== HexCer with a 21:0 acyl chain ==

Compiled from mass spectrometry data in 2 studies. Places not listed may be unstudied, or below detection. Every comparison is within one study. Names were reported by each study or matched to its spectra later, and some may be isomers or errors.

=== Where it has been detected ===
* epididymal adipose tissue (Mus musculus) — 1 study
* cerebral cortex (Mus musculus) — 1 study
* liver (Mus musculus) — 1 study

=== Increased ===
* aged (112 weeks) vs young (8 weeks), in cerebral cortex of male C57BL/6J mice: 7.3× (n=5)